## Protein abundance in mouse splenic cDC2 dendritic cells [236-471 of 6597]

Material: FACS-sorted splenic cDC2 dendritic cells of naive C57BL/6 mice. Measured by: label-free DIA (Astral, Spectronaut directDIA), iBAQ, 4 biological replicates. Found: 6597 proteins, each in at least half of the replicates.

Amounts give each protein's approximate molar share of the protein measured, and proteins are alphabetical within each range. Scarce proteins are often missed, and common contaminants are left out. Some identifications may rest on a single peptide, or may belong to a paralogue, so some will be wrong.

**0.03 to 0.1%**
Acadl [P51174]
Acat1 [Q8QZT1]
Aco2 [Q99KI0]
Acot7 [Q91V12]
Adh5 [P28474]
Ahcy [P50247]
Alyref [O08583]
Anxa11 [P97384]
Apex1 [P28352]
Api5 [O35841]
Arpc3 [Q9JM76]
Ass1 [P16460]
Atic [Q9CWJ9]
Atp5f1c [Q91VR2]
Atp5f1e [P56382]
Atp5po [Q9DB20]
Bin2 [D3Z6Q9]
Blvra [Q9CY64]
Blvrb [Q923D2]
Bud31 [Q6PGH1]
Canx [P35564]
Capg [P24452]
Cat [P24270]
Cct2 [P80314]
Cct4 [P80315]
Cct5 [P80316]
Cct6a [P80317]
Cct7 [P80313]
Cct8 [P42932]
Cltc [Q68FD5]
Cmpk1 [Q9DBP5]
Cndp2 [Q9D1A2]
Cnn2 [Q08093]
Coro1b [Q9WUM3]
Coro1c [Q9WUM4]
Csk [P41241]
Ctsd [P18242]
Ctss [O70370]
Ctsz [Q9WUU7]
Cyria [Q8BHZ0]
Cyrib [Q921M7]
D8Ertd738e [Q8R1F0]
Dbnl [Q62418]
Dcps [Q9DAR7]
Ddx5 [Q61656]
Dek [Q7TNV0]
Dhx15 [O35286]
Dnajc8 [Q6NZB0]
Dpysl2 [O08553]
Dstn [Q9R0P5]
Ear1 [P97426]
Eef1b [O70251]
Eef1d [P57776]
Eef1g [Q9D8N0]
Eftud2 [O08810]
Eif2s1 [Q6ZWX6]
Eif2s3x [Q9Z0N1]
Eif4a2 [P10630]
Eif4a3 [Q91VC3]
Elavl1 [P70372]
Erp29 [P57759]
Esd [Q9R0P3]
Fabp5 [Q05816]
Fam107b [Q3TGF2]
Fau [P62862]
Fbl [P35550]
Fermt3 [Q8K1B8]
Flna [Q8BTM8]
Fubp1 [Q91WJ8]
G6pdx [Q00612]
Gimap4 [Q99JY3]
Glod4 [Q9CPV4]
Gnb2 [P62880]
Gpi [P06745]
Grb2 [Q60631]
Gsto1 [O09131]
H2-Aa [P14434]
H2-D1 [P01899]
H2-Eb1 [P04230]
H2-K1 [P01901]
H2ax [P27661]
Hadha [Q8BMS1]
Hadhb [Q99JY0]
Hba [P01942]
Hmgb3 [O54879]
Hmox1 [P14901]
Hnrnph1 [O35737]
Hnrnpul2 [Q00PI9]
Hspa4 [Q61316]
Hspa9 [P38647]
Idh1 [O88844]
Idh2 [P54071]
Igkc [P01837]
Impa1 [O55023]
Iqgap1 [Q9JKF1]
Itgb2 [P11835]
Kctd12 [Q6WVG3]
Khdrbs1 [Q60749]
Khsrp [Q3U0V1]
Kpnb1 [P70168]
Lbr [Q3U9G9]
Lcn2 [P11672]
Lmnb2 [P21619]
Lrrc59 [Q922Q8]
Lta4h [P24527]
Ltf [P08071]
Lyz2 [P08905]
Magoh [P61327]
Manf [Q9CXI5]
Mapk1 [P63085]
Mapre1 [Q61166]
Mob1b [Q8BPB0]
Mpo [P11247]
Nap1l1 [P28656]
Ngp [O08692]
Nherf1 [P70441]
Nme1 [P15532]
Nop56 [Q9D6Z1]
Nop58 [Q6DFW4]
Nucks1 [Q80XU3]
Ostf1 [Q62422]
P01864 Ig gamma-2A chain C region secreted form
Pa2g4 [P50580]
Park7 [Q99LX0]
Pcna [P17918]
Pgam2 [O70250]
Pgd [Q9DCD0]
Phb1 [P67778]
Phb2 [O35129]
Pitpna [P53810]
Plbd1 [Q8VCI0]
Plek [Q9JHK5]
Pnp [P23492]
Ppp1cc [P63087]
Ppp1r14a [Q91VC7]
Ppp2r1a [Q76MZ3]
Prdx6 [O08709]
Prg2 [Q61878]
Prpf19 [Q99KP6]
Prps1 [Q9D7G0]
Psma2 [P49722]
Psma3 [O70435]
Psma4 [Q9R1P0]
Psma5 [Q9Z2U1]
Psma6 [Q9QUM9]
Psmb1 [O09061]
Psmb10 [O35955]
Psmb2 [Q9R1P3]
Psmb3 [Q9R1P1]
Psmb8 [P28063]
Ptges3 [Q9R0Q7]
Pycard [Q9EPB4]
Pyhin1 [Q8BV49]
Rab10 [P61027]
Rab11b [P46638]
Rab14 [Q91V41]
Rab1a [P62821]
Rab5a [Q9CQD1]
Rac2 [Q05144]
Raly [Q64012]
Ranbp1 [P34022]
Rbbp4 [Q60972]
Rbmx [Q9WV02]
Rcc1 [Q8VE37]
Rcc2 [Q8BK67]
Rnh1 [Q91VI7]
Rpl18a [P62717]
Rpl24 [Q8BP67]
Rpl28 [P41105]
Rpl32 [P62911]
Rpl36a [P83882]
Rpl37a [P61514]
Rpn1 [Q91YQ5]
Rps12 [P63323]
Rps23 [P62267]
Rps27 [Q6ZWU9]
Rps28 [P62858]
Selenoh [Q3UQA7]
Slc25a11 [Q9CR62]
Slc25a3 [Q8VEM8]
Snrnp70 [Q62376]
Snrpa [Q62189]
Snrpa1 [P57784]
Snrpd1 [P62315]
Snrpe [P62305]
Sp100 [O35892]
Srsf4 [Q8VE97]
Srsf5 [O35326]
Ssb [P32067]
Ssr4 [Q62186]
St13 [Q99L47]
Stat1 [P42225]
Stip1 [Q60864]
Sumo2 [P61957]
Tagln2 [Q9WVA4]
Tbca [P48428]
Tcea1 [P10711]
Tcp1 [P11983]
Tln1 [P26039]
Tmed10 [Q9D1D4]
Tmsb4x [P20065]
Tnfaip8l2 [Q9D8Y7]
Tpm2 [P58774]
Tpm4 [Q6IRU2]
Tpt1 [P63028]
Tra2b [P62996]
Trap1 [Q9CQN1]
Trim28 [Q62318]
Tubb2a [Q7TMM9]
Tufm [Q8BFR5]
Twf2 [Q9Z0P5]
U2af2 [P26369]
Uba1 [Q02053]
Uqcrc1 [Q9CZ13]
Uqcrc2 [Q9DB77]
Vars1 [Q9Z1Q9]
Vasp [P70460]
Vdac1 [Q60932]
Vdac2 [Q60930]
Ywhab [Q9CQV8]
Ywhah [P68510]

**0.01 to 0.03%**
Camp [P51437]
Ddx3x [Q62167]
Dhx9 [O70133]
Dnajc9 [Q91WN1]
Fkbp2 [P45878]
Gpd1l [Q3ULJ0]
Hnrnpa0 [Q9CX86]
Hsd17b12 [O70503]
Hyou1 [Q9JKR6]
Ogdh [Q60597]
Pak2 [Q8CIN4]
Pdcd10 [Q8VE70]
Psmc5 [P62196]
Rbm14 [Q8C2Q3]
Rbm8a [Q9CWZ3]